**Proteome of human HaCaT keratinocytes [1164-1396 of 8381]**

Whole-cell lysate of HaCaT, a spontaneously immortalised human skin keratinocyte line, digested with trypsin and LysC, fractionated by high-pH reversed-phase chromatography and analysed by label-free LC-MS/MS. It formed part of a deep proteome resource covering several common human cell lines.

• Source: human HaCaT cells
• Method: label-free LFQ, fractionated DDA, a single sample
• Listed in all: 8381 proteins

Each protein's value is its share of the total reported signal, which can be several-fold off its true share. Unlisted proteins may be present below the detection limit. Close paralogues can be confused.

Gene	Accession	Abundance (%)
KCTD12	Q96CX2	0.015
TOR1AIP1	Q5JTV8	0.015
EIF1	P41567	0.015
NLRP2	Q9NX02	0.015
SH3BP1	Q9Y3L3	0.015
CDV3	Q9UKY7	0.015
TPX2	Q9ULW0	0.015
AFAP1L2	Q8N4X5	0.015
CSNK1A1/CSNK1A1L	P48729	0.015
RNF213	Q63HN8	0.015
GALE	Q14376	0.015
SNRPB2	P08579	0.015
DECR1	Q16698	0.015
SART3	Q15020	0.015
PTPN11	Q06124	0.015
CNBP	P62633	0.015
PNPO	Q9NVS9	0.015
SEC13	P55735	0.015
SSR4	P51571	0.015
NDUFA4	O00483	0.015
ATP5F1D	P30049	0.015
CSNK2B	P67870	0.015
CNP	P09543	0.015
VAT1	Q99536	0.015
AP2B1	P63010	0.015
COLGALT1	Q8NBJ5	0.015
ACAT2	Q9BWD1	0.015
MIPEP	Q99797	0.015
MTDH	Q86UE4	0.015
PBK	Q96KB5	0.015
PFKL	P17858	0.015
RPL38	P63173	0.015
SRPRB	Q9Y5M8	0.015
ARHGEF1	Q92888	0.015
ZNF207	O43670	0.015
TSR1	Q2NL82	0.015
WDR18	Q9BV38	0.015
CUL4B	Q13620	0.015
SEC63	Q9UGP8	0.015
KPNA1	P52294	0.015
HSPA2	P54652	0.015
SEC31A	O94979	0.015
DRG1	Q9Y295	0.015
PES1	O00541	0.015
TARDBP	Q13148	0.015
GBF1	Q92538	0.015
NAPA	P54920	0.014
TPM1	A0A0K0K1I0	0.014
PLXNB2	O15031	0.014
SDHB	P21912	0.014
NUP107	P57740	0.014
FAM98B	Q52LJ0	0.014
SRP54	P61011	0.014
SLC1A5	Q15758	0.014
RAP1B/RAP1BL	P61224	0.014
DDX23	Q9BUQ8	0.014
PDLIM4	P50479	0.014
CIAPIN1	Q6FI81	0.014
CSTA	P01040	0.014
PABPN1	Q86U42	0.014
SEPTIN11	Q9NVA2	0.014
GNAS	P63092	0.014
UBTF	P17480	0.014
CLPX	O76031	0.014
NAA10	P41227	0.014
PPA2	Q9H2U2	0.014
EXOSC10	Q01780	0.014
DENR	O43583	0.014
PLP2	Q04941	0.014
PAWR	Q96IZ0	0.014
TTC1	Q99614	0.014
MRRF	Q96E11	0.014
ITGA3	P26006	0.014
PSMB3	P49720	0.014
UBXN1	Q04323	0.014
RHOG	P84095	0.014
SRP14	P37108	0.014
B4DLN1	B4DLN1	0.014
PTGES	O14684	0.014
GCLM	P48507	0.014
DYNC1LI2	O43237	0.014
UMPS	P11172	0.014
USP10	Q14694	0.014
TIMM44	O43615	0.014
EPB41L2	O43491	0.014
SNRPF	P62306	0.014
STK26	Q9P289	0.014
CPOX	P36551	0.014
TWF2	Q6IBS0	0.014
PMPCB	O75439	0.014
PSMD9	O00233	0.014
WDHD1	O75717	0.014
CNPY2	F8VXJ7	0.014
ZNF326	Q5BKZ1	0.014
SAMM50	Q9Y512	0.014
SPCS2	Q15005	0.014
TOMM40	O96008	0.014
HIBCH	Q6NVY1	0.014
CUL1	Q13616	0.014
PGM1	P36871	0.014
CHMP4B	Q9H444	0.014
UBA2	Q9UBT2	0.014
SMARCA4	P51532	0.014
TBCD	Q9BTW9	0.014
CPSF6	Q16630	0.014
PTPN1	P18031	0.014
NXN	Q6DKJ4	0.014
PPFIBP1	Q86W92	0.014
SAE1	Q9UBE0	0.014
CCDC86	Q9H6F5	0.014
BZW1	Q7L1Q6	0.014
SEC61B	P60468	0.013
OGT	O15294	0.013
TM9SF2	Q99805	0.013
U2AF1	Q01081	0.013
FERMT1	Q9BQL6	0.013
HCCS	P53701	0.013
NUP188	Q5SRE5	0.013
AP3B1	O00203	0.013
COX7A2	P14406	0.013
PPME1	Q9Y570	0.013
PSMB8	P28062	0.013
TIPRL	O75663	0.013
CARHSP1	Q9Y2V2	0.013
PDS5B	Q9NTI5	0.013
PPP1R7	Q15435	0.013
MRPL37	Q9BZE1	0.013
TBL1XR1	Q9BZK7	0.013
DNPEP	Q9ULA0	0.013
HIBADH	P31937	0.013
EML4	Q9HC35	0.013
CCAR1	Q8IX12	0.013
SQSTM1	Q13501	0.013
VSNL1	P62760	0.013
CCDC9B	Q6ZUT6	0.013
DNAJC8	O75937	0.013
SNRPC	P09234	0.013
NAPRT	Q6XQN6	0.013
FLG	P20930	0.013
IPO9	Q96P70	0.013
HSD17B12	Q53GQ0	0.013
STUB1	Q9UNE7	0.013
ZNRD2	O60232	0.013
GRHPR	Q9UBQ7	0.013
PUM3	Q15397	0.013
MESD	Q14696	0.013
SPATS2L	Q9NUQ6	0.013
AKAP13	Q12802	0.013
EDF1	O60869	0.013
OSBP	P22059	0.013
ASPH	Q12797	0.013
CAB39	Q9Y376	0.013
NAXE	Q8NCW5	0.013
MOGS	Q13724	0.013
EIF4E	P06730	0.013
UCHL5	Q9Y5K5	0.013
ATP6V1B2	P21281	0.013
DDX54	Q8TDD1	0.013
RCN2	Q14257	0.013
YKT6	O15498	0.013
MRPS22	P82650	0.013
MRE11	P49959	0.013
ARPC5L	Q9BPX5	0.013
AP3D1	O14617	0.013
UGDH	O60701	0.013
VWA8	A3KMH1	0.013
COPS4	Q9BT78	0.013
SRPRA	P08240	0.013
CHCHD3	Q9NX63	0.013
RAE1	P78406	0.013
NMT1	P30419	0.012
XPNPEP1	Q9NQW7	0.012
AIP	B7SBB1	0.012
FAF2	Q96CS3	0.012
MRTO4	Q9UKD2	0.012
RAB10	P61026	0.012
TBCB	Q99426	0.012
TXNRD1	Q16881	0.012
F11R	Q9Y624	0.012
CEBPZ	Q03701	0.012
NUP50	Q9UKX7	0.012
YLPM1	P49750	0.012
NME1	P15531	0.012
NUP160	Q12769	0.012
STAT3	P40763	0.012
F3	P13726	0.012
MTPN	P58546	0.012
PDAP1	Q13442	0.012
POLR1A	O95602	0.012
ACTR1A	P61163	0.012
CBR3	O75828	0.012
HECTD1	Q9ULT8	0.012
MAP2K2	P36507	0.012
PFDN1	O60925	0.012
ARHGEF2	Q92974	0.012
STK39	Q9UEW8	0.012
UBE2K	P61086	0.012
COX6B1	P14854	0.012
METAP1	P53582	0.012
ARPC3	O15145	0.012
SRSF10	O75494	0.012
RRP1	P56182	0.012
PDS5A	Q29RF7	0.012
PSMD8	P48556	0.012
TMED9	Q9BVK6	0.012
IRF2BP2	Q7Z5L9	0.012
UFL1	O94874	0.012
CHLSN	Q9BRJ6	0.012
UTRN	P46939	0.012
CHERP	Q8IWX8	0.012
MAOA	P21397	0.012
CAV2	P51636	0.012
WDR12	Q9GZL7	0.012
SUCLG2	Q96I99	0.012
GALNT3	Q14435	0.012
SHMT1	P34896	0.012
TST	Q16762	0.012
RBM28	Q9NW13	0.012
UHRF1	Q96T88	0.012
DGKA	P23743	0.012
PLRG1	O43660	0.012
NUP153	P49790	0.012
TBL3	Q12788	0.012
PCYT1A	P49585	0.012
MICALL1	Q8N3F8	0.012
PGM2	Q96G03	0.012
PTCD3	Q96EY7	0.012
TMX3	Q96JJ7	0.012
TRA2B	P62995	0.012
LRBA	P50851	0.012
AHCTF1	Q8WYP5	0.012
NSF	P46459	0.012
SCFD1	Q8WVM8	0.012